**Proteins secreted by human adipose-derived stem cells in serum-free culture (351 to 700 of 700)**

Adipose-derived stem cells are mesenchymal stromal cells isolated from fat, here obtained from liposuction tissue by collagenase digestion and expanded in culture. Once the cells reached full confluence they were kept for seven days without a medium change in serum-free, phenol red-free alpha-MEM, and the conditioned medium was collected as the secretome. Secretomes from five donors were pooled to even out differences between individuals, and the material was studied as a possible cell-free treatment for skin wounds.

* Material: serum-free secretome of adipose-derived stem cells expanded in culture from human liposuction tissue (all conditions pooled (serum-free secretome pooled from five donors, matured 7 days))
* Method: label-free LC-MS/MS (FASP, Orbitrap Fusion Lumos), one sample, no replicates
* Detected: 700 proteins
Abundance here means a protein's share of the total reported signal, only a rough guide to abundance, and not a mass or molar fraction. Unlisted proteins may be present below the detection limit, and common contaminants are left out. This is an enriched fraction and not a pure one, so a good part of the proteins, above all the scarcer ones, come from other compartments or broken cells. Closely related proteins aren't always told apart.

rank	gene	protein name	abundance (ppm)	usual location
351	CUTA	Protein CutA	37	
352	ARSA	Arylsulfatase A	37	endoplasmic reticulum and lysosome
353	CAPN2	Calpain-2 catalytic subunit	36	cytoplasm and cell membrane
354	EEF2	Elongation factor 2	36	cytoplasm and nucleus
355	PROCR	Endothelial protein C receptor	36	membrane
356	UBE2N/UBE2NL	Ubiquitin-conjugating enzyme E2 N	35	nucleus and cytoplasm
357	METRNL	Meteorin-like protein	35	secreted
358	CA12	Carbonic anhydrase 12	35	membrane and cell membrane
359	GBA1	Lysosomal acid glucosylceramidase	34	lysosome
360	ERP44	Endoplasmic reticulum resident protein 44	34	endoplasmic reticulum
361	DPYSL2	Dihydropyrimidinase-related protein 2	33	cytoplasm and cytosol
362	PLOD2	Procollagen-lysine,2-oxoglutarate 5-dioxygenase 2	33	rough endoplasmic reticulum membrane
363	PSMA5	Proteasome subunit alpha type-5	33	cytoplasm and nucleus
364	ADAM10	Disintegrin and metalloproteinase domain-containing protein 10	33	cell membrane and Golgi
365	PRDX6	Peroxiredoxin-6	33	cytoplasm and lysosome
366	ENG	Endoglin	32	cell membrane
367	LMNB1	Lamin-B1	32	nucleus
368	MMP14	Matrix metalloproteinase-14	32	cell membrane and melanosome
369	PARK7	Parkinson disease protein 7	32	cell membrane and cytoplasm
370	PRDX2	Peroxiredoxin-2	31	cytoplasm
371	GANAB	Neutral alpha-glucosidase AB	31	endoplasmic reticulum and Golgi
372	GDI1	Rab GDP dissociation inhibitor alpha	31	cytoplasm and Golgi
373	PDGFC	Platelet-derived growth factor C	30	cytoplasm and cytosol
374	ITGB1	Integrin beta-1	30	cell membrane and cell projection
375	VEGFA	Vascular endothelial growth factor A, long form	30	cytoplasm and nucleus
376	PSMB1	Proteasome subunit beta type-1	30	cytoplasm and nucleus
377	PDGFRB	Platelet-derived growth factor receptor beta	30	cell membrane and cytoplasmic vesicle
378	S100A13	Protein S100-A13	30	cytoplasm and secreted
379	YWHAQ	14-3-3 protein theta	30	cytoplasm
380	BTD	Biotinidase	29	secreted and extracellular space
381	NEGR1	Neuronal growth regulator 1	29	cell membrane
382	LIF	Leukemia inhibitory factor	29	secreted
383	LDLR	Low-density lipoprotein receptor	29	cell membrane and membrane
384	GOT1	Aspartate aminotransferase, cytoplasmic	29	cytoplasm
385	FKBP1A	Peptidyl-prolyl cis-trans isomerase FKBP1A	29	cytoplasm and cytosol
386	ASAH1	Acid ceramidase	28	lysosome and secreted
387	TGFB1	Transforming growth factor beta-1 proprotein	28	secreted and extracellular space
388	PEPD	Xaa-Pro dipeptidase	27	
389	HNRNPA1	Heterogeneous nuclear ribonucleoprotein A1	27	nucleus and cytoplasm
390	ADAM12	Disintegrin and metalloproteinase domain-containing protein 12	27	cell membrane and secreted
391	CTSF	Cathepsin F	27	lysosome
392	PDIA4	Protein disulfide-isomerase A4	26	endoplasmic reticulum and melanosome
393	MST1	Hepatocyte growth factor-like protein	26	secreted
394	PSMA6	Proteasome subunit alpha type-6	26	cytoplasm and nucleus
395	MEGF8	Multiple epidermal growth factor-like domains protein 8	26	membrane
396	CNN3	Calponin-3	25	
397	CSTB	Cystatin-B	25	cytoplasm and nucleus
398	EEA1	Early endosome antigen 1	25	cytoplasm and early endosome membrane
399	LAMP1	Lysosome-associated membrane glycoprotein 1	25	lysosome and endosome membrane
400	PSMA4	Proteasome subunit alpha type-4	25	cytoplasm and nucleus
401	HECTD4	Probable E3 ubiquitin-protein ligase HECTD4	24	membrane
402	CYCS	Cytochrome c	24	mitochondrion
403	PLXDC2	Plexin domain-containing protein 2	24	membrane
404	RNH1	Ribonuclease inhibitor	24	cytoplasm and nucleus
405	SOD2	Superoxide dismutase [Mn], mitochondrial	24	mitochondrion
406	ADAMTS12	A disintegrin and metalloproteinase with thrombospondin motifs 12	23	secreted and extracellular space
407	MAN2B2	Epididymis-specific alpha-mannosidase	23	secreted
408	OS9	Protein OS-9	22	endoplasmic reticulum
409	UGGT1	UDP-glucose:glycoprotein glucosyltransferase 1	22	endoplasmic reticulum
410	CAPNS1	Calpain small subunit 1	22	cytoplasm and cell membrane
411	GASK1B	Golgi-associated kinase 1B	22	Golgi
412	NPM1	Nucleophosmin	21	nucleus and nucleolus
413	PTPRK	Receptor-type tyrosine-protein phosphatase kappa	21	cell junction and adherens junction
414	MAP4	Microtubule-associated protein 4	21	cytoplasm and cytoskeleton
415	HYOU1	Hypoxia up-regulated protein 1	21	endoplasmic reticulum
416	EEF1G	Elongation factor 1-gamma	21	
417	PSMB4	Proteasome subunit beta type-4	21	cytoplasm and nucleus
418	LAMA5	Laminin subunit alpha-5	20	secreted and extracellular space
419	PLAUR	Urokinase plasminogen activator surface receptor	20	cell membrane and cell projection
420	S100A16	Protein S100-A16	20	nucleus and nucleolus
421	HNRNPK	Heterogeneous nuclear ribonucleoprotein K	19	cytoplasm and nucleus
422	PRCP	Lysosomal Pro-X carboxypeptidase	19	lysosome
423	LTBP4	Latent-transforming growth factor beta-binding protein 4	19	secreted and extracellular space
424	CD44	CD44 antigen	19	cell membrane and cell projection
425	CRTAP	Cartilage-associated protein	19	secreted and extracellular space
426	CTTN	Src substrate cortactin	19	cytoplasm and cytoskeleton
427	SPTBN1	Spectrin beta chain, non-erythrocytic 1	19	cytoplasm and cytoskeleton
428	CLIC4	Chloride intracellular channel protein 4	18	cytoplasm and cytoskeleton
429	PCMT1	Protein-L-isoaspartate(D-aspartate) O-methyltransferase	18	cytoplasm and cytosol
430	GPNMB	Transmembrane glycoprotein NMB	18	cell membrane and melanosome membrane
431	RBMX	RNA-binding motif protein, X chromosome	18	nucleus
432	SCUBE3	Signal peptide, CUB and EGF-like domain-containing protein 3	18	secreted and cell surface
433	TWF1	Twinfilin-1	18	cytoplasm and cytoskeleton
434	FABP5	Fatty acid-binding protein 5	18	cytoplasm and nucleus
435	MMP19	Matrix metalloproteinase-19	17	secreted and extracellular space
436	EPB41L3	Band 4.1-like protein 3	17	cytoplasm and cytoskeleton
437	C1RL	Complement C1r subcomponent-like protein	17	secreted
438	SIL1	Nucleotide exchange factor SIL1	17	endoplasmic reticulum
439	FBLN7	Fibulin-7	17	secreted and extracellular space
440	CD59	CD59 glycoprotein	17	cell membrane and secreted
441	SLC38A10	Solute carrier family 38 member 10	17	membrane
442	NT5E	5'-nucleotidase	16	cell membrane
443	PSAT1	Phosphoserine aminotransferase	16	
444	NAGLU	Alpha-N-acetylglucosaminidase	16	lysosome
445	NDNF	Protein NDNF	16	secreted
446	PIK3IP1	Phosphoinositide-3-kinase-interacting protein 1	16	cell membrane
447	EIF5A/EIF5A2/EIF5AL1	Eukaryotic translation initiation factor 5A-1	16	cytoplasm and nucleus
448	CAP1	Adenylyl cyclase-associated protein 1	16	cell membrane
449	PVR	Poliovirus receptor	16	cell membrane and secreted
450	KCTD12	BTB/POZ domain-containing protein KCTD12	16	presynaptic cell membrane and postsynaptic cell membrane
451	IDUA	Alpha-L-iduronidase	16	lysosome
452	ILF3	Interleukin enhancer-binding factor 3	16	nucleus and nucleolus
453	MANF	Mesencephalic astrocyte-derived neurotrophic factor	16	secreted and endoplasmic reticulum
454	RAD23B	UV excision repair protein RAD23 homolog B	15	nucleus and cytoplasm
455	HSPB1	Heat shock protein beta-1	15	cytoplasm and nucleus
456	SLC3A2	Amino acid transporter heavy chain SLC3A2	15	apical cell membrane and cell membrane
457	TP53I3	Quinone oxidoreductase PIG3	15	
458	FSIP2	Fibrous sheath-interacting protein 2	15	
459	CAPN1	Calpain-1 catalytic subunit	15	cytoplasm and cell membrane
460	PSME1	Proteasome activator complex subunit 1	15	
461	CHST14	Carbohydrate sulfotransferase 14	15	Golgi
462	GNS	N-acetylglucosamine-6-sulfatase	15	lysosome
463	HSPA9	Stress-70 protein, mitochondrial	15	mitochondrion and nucleus
464	LASP1	LIM and SH3 domain protein 1	15	cytoplasm and cell cortex
465	TPD52L2	Tumor protein D54	15	
466	FAT1	Protocadherin Fat 1	14	cell membrane and nucleus
467	MGAT1	Alpha-1,3-mannosyl-glycoprotein 2-beta-N-acetylglucosaminyltransferase	14	Golgi and cytoplasm
468	CANX	Calnexin	14	endoplasmic reticulum and mitochondrion
469	C2	Complement C2	14	secreted and cell surface
470	CREG1	Protein CREG1	14	secreted
471	ENO2	Gamma-enolase	14	cytoplasm and cell membrane
472	S100A4	Protein S100-A4	14	secreted and nucleus
473	SEC22B	Vesicle-trafficking protein SEC22b	14	endoplasmic reticulum and Golgi
474	RECK	Reversion-inducing cysteine-rich protein with Kazal motifs	14	cell membrane
475	CLIC1	Chloride intracellular channel protein 1	14	nucleus and cytoplasm
476	CPQ	Carboxypeptidase Q	14	endoplasmic reticulum and Golgi
477	AKR1A1	Aldo-keto reductase family 1 member A1	14	cytoplasm and cytosol
478	GALNT1	Polypeptide N-acetylgalactosaminyltransferase 1	13	Golgi and secreted
479	TWSG1	Twisted gastrulation protein homolog 1	13	secreted
480	FMOD	Fibromodulin	13	secreted and extracellular space
481	TALDO1	Transaldolase	13	nucleus and cytoplasm
482	PSMA3	Proteasome subunit alpha type-3	13	cytoplasm and nucleus
483	H6PD	GDH/6PGL endoplasmic bifunctional protein	13	endoplasmic reticulum
484	HNRNPD	Heterogeneous nuclear ribonucleoprotein D0	13	nucleus and cytoplasm
485	ILF2	Interleukin enhancer-binding factor 2	12	nucleus and nucleolus
486	GSS	Glutathione synthetase	12	
487	FKBP9	Peptidyl-prolyl cis-trans isomerase FKBP9	12	endoplasmic reticulum
488	HSPE1	10 kDa heat shock protein, mitochondrial	12	mitochondrion
489	ADAMTS4	A disintegrin and metalloproteinase with thrombospondin motifs 4	12	secreted and extracellular space
490	MMP9	Matrix metalloproteinase-9	12	secreted and extracellular space
491	CSPG4	Chondroitin sulfate proteoglycan 4	12	cell membrane and apical cell membrane
492	TUBA1C/TUBA1A/TUBA1B/…	Tubulin alpha-1C chain	12	cytoplasm and cytoskeleton
493	CTSO	Cathepsin O	11	lysosome
494	PRDX3	Thioredoxin-dependent peroxide reductase, mitochondrial	11	mitochondrion and cytoplasm
495	VAT1	Synaptic vesicle membrane protein VAT-1 homolog	11	cytoplasm and mitochondrion
496	FAH	Fumarylacetoacetase	11	
497	EEF1D	Elongation factor 1-delta	11	nucleus
498	GNPDA1	Glucosamine-6-phosphate deaminase 1	11	cytoplasm
499	PSMB5	Proteasome subunit beta type-5	11	cytoplasm and nucleus
500	PSMA1	Proteasome subunit alpha type-1	11	cytoplasm and nucleus
501	RPL10A	Large ribosomal subunit protein uL1	11	cytoplasm
502	PRSS23	Serine protease 23	11	secreted
503	SERPINB6	Serpin B6	10	cytoplasm
504	ADAM17	Disintegrin and metalloproteinase domain-containing protein 17	10	cell membrane
505	PSMB6	Proteasome subunit beta type-6	10	cytoplasm and nucleus
506	PEBP1	Phosphatidylethanolamine-binding protein 1	10	cytoplasm
507	PSG5	Pregnancy-specific beta-1-glycoprotein 5	9.8	secreted
508	WARS1	Tryptophan--tRNA ligase, cytoplasmic	9.7	cytoplasm
509	MOXD1	DBH-like monooxygenase protein 1	9.7	endoplasmic reticulum
510	DDAH1	N(G),N(G)-dimethylarginine dimethylaminohydrolase 1	9.7	
511	PCDH7	Protocadherin-7	9.6	cell membrane
512	ADAMTS2	A disintegrin and metalloproteinase with thrombospondin motifs 2	9.6	secreted and extracellular space
513	LRRC15	Leucine-rich repeat-containing protein 15	9.5	cell membrane
514	REXO2	Oligoribonuclease, mitochondrial	9.3	mitochondrion and cytoplasm
515	UBE2L5/UBE2L3	Ubiquitin-conjugating enzyme E2 L5	9.2	
516	THBS4	Thrombospondin-4	9.2	endoplasmic reticulum and sarcoplasmic reticulum
517	COL5A3	Collagen alpha-3(V) chain	9.1	secreted and extracellular space
518	TGOLN2	Trans-Golgi network integral membrane protein 2	9.1	cell membrane and Golgi
519	LCP1	Plastin-2	9	cytoplasm and cytoskeleton
520	ALCAM	CD166 antigen	8.9	cell membrane and cell projection
521	ERP29	Endoplasmic reticulum resident protein 29	8.9	endoplasmic reticulum and melanosome
522	GLO1	Lactoylglutathione lyase	8.8	
523	ULBP2/RAET1L/RAET1G	UL16-binding protein 2	8.7	cell membrane and endoplasmic reticulum
524	EEF1B2	Elongation factor 1-beta	8.7	
525	GALNS	N-acetylgalactosamine-6-sulfatase	8.7	lysosome
526	SERPINB7	Serpin B7	8.7	cytoplasm
527	ATP5F1D	ATP synthase F(1) complex subunit delta, mitochondrial	8.5	mitochondrion
528	GSR	Glutathione reductase, mitochondrial	8.5	mitochondrion and cytoplasm
529	EDIL3	EGF-like repeat and discoidin I-like domain-containing protein 3	8.4	secreted
530	SNED1	Sushi, nidogen and EGF-like domain-containing protein 1	8.1	secreted and extracellular space
531	TIMP3	Metalloproteinase inhibitor 3	8.1	secreted and extracellular space
532	PCDHGA12	Protocadherin gamma-A12	8	cell membrane
533	CFAP53	Cilia- and flagella-associated protein 53	8	cytoplasm and cytoskeleton
534	PSMA7	Proteasome subunit alpha type-7	8	cytoplasm and nucleus
535	ATP5F1B	ATP synthase F(1) complex subunit beta, mitochondrial	7.8	mitochondrion
536	CRLF1	Cytokine receptor-like factor 1	7.7	secreted
537	DCBLD1	Discoidin, CUB and LCCL domain-containing protein 1	7.6	membrane
538	ERH	Enhancer of rudimentary homolog	7.6	nucleus
539	NENF	Neudesin	7.5	secreted and extracellular space
540	P4HA1	Prolyl 4-hydroxylase subunit alpha-1	7.5	endoplasmic reticulum
541	AK2	Adenylate kinase 2, mitochondrial	7.4	mitochondrion
542	CPPED1	Serine/threonine-protein phosphatase CPPED1	7.4	cytoplasm
543	NCL	Nucleolin	7.4	nucleus and nucleolus
544	PCBP1	Poly(rC)-binding protein 1	7.4	nucleus and cytoplasm
545	SEC23A/SEC23B	Protein transport protein Sec23A	7.3	cytoplasmic vesicle and copii-coated vesicle membrane
546	RGMB	Repulsive guidance molecule B	7.1	cell membrane and membrane raft
547	PLAT	Tissue-type plasminogen activator	7.1	secreted and extracellular space
548	PSMB2	Proteasome subunit beta type-2	7.1	cytoplasm and nucleus
549	TXNRD1	Thioredoxin reductase 1, cytoplasmic	7.1	cytoplasm and nucleus
550	TNFRSF1A	Tumor necrosis factor receptor superfamily member 1A	7.1	cell membrane and Golgi
551	HDGF	Hepatoma-derived growth factor	7	nucleus and cytoplasm
552	GALC	Galactocerebrosidase	7	lysosome
553	GLB1	Beta-galactosidase	7	lysosome and cytoplasm
554	PDCD6IP	Programmed cell death 6-interacting protein	6.9	cytoplasm and cytosol
555	ARPC2	Actin-related protein 2/3 complex subunit 2	6.8	cytoplasm and cytoskeleton
556	ANXA6	Annexin A6	6.7	cytoplasm and melanosome
557	NUDC	Nuclear migration protein nudC	6.7	cytoplasm and cytoskeleton
558	UFM1	Ubiquitin-fold modifier 1	6.7	nucleus and cytoplasm
559	SFRP4	Secreted frizzled-related protein 4	6.6	secreted
560	PTBP1	Polypyrimidine tract-binding protein 1	6.5	nucleus
561	MVP	Major vault protein	6.4	cytoplasm and nucleus
562	ADAM19	Disintegrin and metalloproteinase domain-containing protein 19	6.4	membrane
563	RSU1	Ras suppressor protein 1	6.4	
564	DPYSL3	Dihydropyrimidinase-related protein 3	6.3	cytoplasm and cell projection
565	DPP3	Dipeptidyl peptidase 3	6.2	cytoplasm and cytosol
566	DDB1	DNA damage-binding protein 1	6.1	cytoplasm and nucleus
567	RPLP0P6/RPLP0	Putative ribosomal protein uL10-like	6.1	
568	ALDH18A1	Delta-1-pyrroline-5-carboxylate synthase	6	mitochondrion
569	ICAM1	Intercellular adhesion molecule 1	6	membrane
570	NAMPT	Nicotinamide phosphoribosyltransferase	5.9	nucleus and cytoplasm
571	CXCL12	Stromal cell-derived factor 1	5.8	secreted
572	GAA	Lysosomal alpha-glucosidase	5.7	lysosome
573	PCDH18	Protocadherin-18	5.7	cell membrane
574	AKAP12	A-kinase anchor protein 12	5.7	cytoplasm and cell cortex
575	UBE2V1/UBE2V2	Ubiquitin-conjugating enzyme E2 variant 1	5.7	nucleus
576	WNT5A	Protein Wnt-5a	5.7	secreted and extracellular space
577	USO1	General vesicular transport factor p115	5.6	cytoplasm and cytosol
578	KITLG	Kit ligand	5.6	cell membrane and cytoplasm
579	SEMA3C	Semaphorin-3C	5.6	secreted
580	MAP1B	Microtubule-associated protein 1B	5.5	cytoplasm and cytoskeleton
581	BSG	Basigin	5.5	melanosome and cell membrane
582	NOMO1/NOMO3/NOMO2	BOS complex subunit NOMO1	5.5	endoplasmic reticulum
583	SLIT2	Slit homolog 2 protein	5.4	secreted
584	VPS26A	Vacuolar protein sorting-associated protein 26A	5.4	cytoplasm and endosome membrane
585	ENPP1	Ectonucleotide pyrophosphatase/phosphodiesterase family member 1	5.3	cell membrane and basolateral cell membrane
586	GPC4	Glypican-4	5.2	cell membrane and secreted
587	CORO1C	Coronin-1C	5.1	cell membrane and cell projection
588	GPX3	Glutathione peroxidase 3	5	secreted
589	CTSC	Dipeptidyl peptidase 1	5	lysosome
590	MAN2B1	Lysosomal alpha-mannosidase	5	lysosome
591	CAPZA1	F-actin-capping protein subunit alpha-1	5	cytoplasm and cytoskeleton
592	GLOD4	Glyoxalase domain-containing protein 4	4.9	mitochondrion
593	DSTN	Destrin	4.9	
594	ANXA5	Annexin A5	4.9	
595	ESM1	Endothelial cell-specific molecule 1	4.8	secreted
596	TUBB/TUBB2B/TUBB2A/…	Tubulin beta chain	4.8	cytoplasm and cytoskeleton
597	SMPDL3A	Cyclic GMP-AMP phosphodiesterase SMPDL3A	4.7	secreted
598	LRRC17	Leucine-rich repeat-containing protein 17	4.6	secreted and extracellular space
599	NEU1	Sialidase-1	4.6	lysosome and cell membrane
600	GDF6	Growth/differentiation factor 6	4.5	secreted
601	ITGAV	Integrin alpha-V	4.5	cell membrane and cell junction
602	OSMR	Oncostatin-M-specific receptor subunit beta	4.5	membrane
603	PSMB3	Proteasome subunit beta type-3	4.4	cytoplasm and nucleus
604	PTPRG	Receptor-type tyrosine-protein phosphatase gamma	4.4	membrane
605	TBCA	Tubulin-specific chaperone A	4.4	cytoplasm and cytoskeleton
606	PTPRS	Receptor-type tyrosine-protein phosphatase S	4.4	cell membrane and cell projection
607	FIBIN	Fin bud initiation factor homolog	4.3	secreted and Golgi
608	ARPC1B	Actin-related protein 2/3 complex subunit 1B	4.3	cytoplasm and cytoskeleton
609	ITGA5	Integrin alpha-5	4.2	cell membrane and cell junction
610	LMAN1	Protein ERGIC-53	4.1	endoplasmic reticulum and Golgi
611	ZYX	Zyxin	4.1	cytoplasm and cytoskeleton
612	CAT	Catalase	4	peroxisome
613	GLG1	Golgi apparatus protein 1	3.9	Golgi and cytoplasm
614	ALDOB	Fructose-bisphosphate aldolase B	3.9	cytoplasm and cytosol
615	GNAI1/GNAI3/GNAI2/…	Guanine nucleotide-binding protein G(i) subunit alpha-1	3.9	nucleus and cytoplasm
616	SYNCRIP/HNRNPR	Heterogeneous nuclear ribonucleoprotein Q	3.8	cytoplasm and microsome
617	HAPLN3/HAPLN4	Hyaluronan and proteoglycan link protein 3	3.8	secreted and extracellular space
618	B3GAT3	Galactosylgalactosylxylosylprotein 3-beta-glucuronosyltransferase 3	3.8	Golgi
619	PSMA2	Proteasome subunit alpha type-2	3.7	cytoplasm and nucleus
620	ITGB5	Integrin beta-5	3.7	cell membrane
621	FAS	Tumor necrosis factor receptor superfamily member 6	3.6	cell membrane and membrane raft
622	HEPH	Hephaestin	3.5	basolateral cell membrane
623	ADAMTS7	A disintegrin and metalloproteinase with thrombospondin motifs 7	3.4	secreted and extracellular space
624	ECI1	Enoyl-CoA delta isomerase 1, mitochondrial	3.4	mitochondrion
625	ARPC3	Actin-related protein 2/3 complex subunit 3	3.3	cytoplasm and cytoskeleton
626	SCG5	Neuroendocrine protein 7B2	3.3	secreted
627	PNP	Purine nucleoside phosphorylase	3.3	cytoplasm
628	AP2B1/AP1B1	AP-2 complex subunit beta	3.2	cell membrane and membrane
629	RDX/EZR	Radixin	3.2	cell membrane and cytoplasm
630	FDPS	Farnesyl pyrophosphate synthase	3.2	cytoplasm
631	GAS1	Growth arrest-specific protein 1	3.1	cell membrane
632	TXNDC17	Thioredoxin domain-containing protein 17	3.1	cytoplasm
633	NUMA1	Nuclear mitotic apparatus protein 1	3.1	nucleus and nucleoplasm
634	FAM20B	Glycosaminoglycan xylosylkinase	2.9	Golgi
635	TWF2	Twinfilin-2	2.9	cytoplasm and cytoskeleton
636	PGM2	Phosphopentomutase	2.8	cytoplasm and cytosol
637	PSME2	Proteasome activator complex subunit 2	2.7	
638	TFPI	Tissue factor pathway inhibitor	2.7	secreted and microsome membrane
639	ARSB	Arylsulfatase B	2.6	lysosome and cell surface
640	ITGA2	Integrin alpha-2	2.6	membrane
641	EIF4A2/EIF4A1	Eukaryotic initiation factor 4A-II	2.6	
642	DDT/DDTL	D-dopachrome decarboxylase	2.6	cytoplasm
643	HSPD1	60 kDa heat shock protein, mitochondrial	2.6	mitochondrion
644	TRRAP	Transformation/transcription domain-associated protein	2.6	nucleus
645	NOTCH3	Neurogenic locus notch homolog protein 3	2.6	cell membrane and nucleus
646	MET	Hepatocyte growth factor receptor	2.6	membrane and secreted
647	HSPA4	Heat shock 70 kDa protein 4	2.5	cytoplasm
648	CPA4	Carboxypeptidase A4	2.5	secreted
649	TSN	Translin	2.4	cytoplasm and nucleus
650	HSP90AB1	Heat shock protein HSP 90-beta	2.4	cytoplasm and melanosome
651	ADARB1	Double-stranded RNA-specific editase 1	2.3	nucleus and nucleolus
652	CLTC	Clathrin heavy chain 1	2.3	cytoplasmic vesicle membrane and membrane
653	RHOA/RHOC	Transforming protein RhoA	2.2	cell membrane and cytoplasm
654	DKK1	Dickkopf-related protein 1	2.2	secreted
655	ACTR2	Actin-related protein 2	2.2	cytoplasm and cytoskeleton
656	DPP4	Dipeptidyl peptidase 4	2.1	secreted and cell membrane
657	MGAT2	Alpha-1,6-mannosyl-glycoprotein 2-beta-N-acetylglucosaminyltransferase	2.1	Golgi
658	SLC2A1	Solute carrier family 2, facilitated glucose transporter member 1	1.9	cell membrane and melanosome
659	RPS12	Small ribosomal subunit protein eS12	1.9	cytoplasm and nucleus
660	DCHS1	Protocadherin-16	1.9	cell membrane
661	FUT8	Alpha-(1,6)-fucosyltransferase	1.8	Golgi
662	TSPAN6	Tetraspanin-6	1.8	membrane
663	HS3ST3B1/HS3ST3A1/HS3ST6/…	Heparan sulfate glucosamine 3-O-sulfotransferase 3B1	1.7	Golgi
664	ATR	Serine/threonine-protein kinase ATR	1.7	nucleus and chromosome
665	MXRA7	Matrix-remodeling-associated protein 7	1.7	membrane
666	LMO7	LIM domain only protein 7	1.7	
667	GBE1	1,4-alpha-glucan-branching enzyme	1.6	
668	CPXM1	Probable carboxypeptidase X1	1.6	secreted
669	CRABP2	Cellular retinoic acid-binding protein 2	1.6	cytoplasm and endoplasmic reticulum
670	SNRPD2	Small nuclear ribonucleoprotein Sm D2	1.5	cytoplasm and cytosol
671	SULF2	Extracellular sulfatase Sulf-2	1.5	endoplasmic reticulum and Golgi
672	EGFR	Epidermal growth factor receptor	1.5	cell membrane and endoplasmic reticulum
673	SH3BGRL	Adapter SH3BGRL	1.4	cytoplasm and cytosol
674	B3GNT9	UDP-GlcNAc:betaGal beta-1,3-N-acetylglucosaminyltransferase 9	1.4	Golgi
675	MBTPS1	Membrane-bound transcription factor site-1 protease	1.3	endoplasmic reticulum and Golgi
676	TNKS1BP1	182 kDa tankyrase-1-binding protein	1.2	nucleus and cytoplasm
677	GRB2	Growth factor receptor-bound protein 2	1.2	nucleus and cytoplasm
678	CRYZ	Quinone oxidoreductase	1.2	cytoplasm
679	ALPL	Alkaline phosphatase, tissue-nonspecific isozyme	1.2	cell membrane and extracellular vesicle membrane
680	JUP/CTNNB1	Junction plakoglobin	0.93	cell junction and adherens junction
681	PPT1	Palmitoyl-protein thioesterase 1	0.85	lysosome and secreted
682	IMMT	MICOS complex subunit MIC60	0.82	mitochondrion
683	CGREF1	Cell growth regulator with EF hand domain protein 1	0.81	secreted
684	EIF4G1	Eukaryotic translation initiation factor 4 gamma 1	0.79	cytoplasm and nucleus
685	TFRC	Transferrin receptor protein 1	0.76	cell membrane and melanosome
686	FH	Fumarate hydratase, mitochondrial	0.74	mitochondrion and cytoplasm
687	ASPH	Aspartyl/asparaginyl beta-hydroxylase	0.74	endoplasmic reticulum and sarcoplasmic reticulum membrane
688	ATP6V1A	V-type proton ATPase catalytic subunit A	0.69	cytoplasm and cytosol
689	WDR1	WD repeat-containing protein 1	0.69	cytoplasm and cytoskeleton
690	LRPAP1	Alpha-2-macroglobulin receptor-associated protein	0.64	rough endoplasmic reticulum lumen and endoplasmic reticulum
691	FZD2/FZD7	Frizzled-2	0.63	membrane and cell membrane
692	DCTN1	Dynactin subunit 1	0.54	cytoplasm and cytoskeleton
693	NTNG1	Netrin-G1	0.49	cell membrane
694	NUDT9	ADP-ribose pyrophosphatase, mitochondrial	0.49	mitochondrion
695	PSMD2	26S proteasome non-ATPase regulatory subunit 2	0.46	
696	CDH4	Cadherin-4	0.38	cell membrane
697	SMPD1	Sphingomyelin phosphodiesterase	0.36	lysosome and lipid droplet
698	G3BP2	Ras GTPase-activating protein-binding protein 2	0.35	cytoplasm and stress granule
699	YBX1	Y-box-binding protein 1	0.26	cytoplasm and nucleus
700	HSPB6	Heat shock protein beta-6	0.1	cytoplasm and nucleus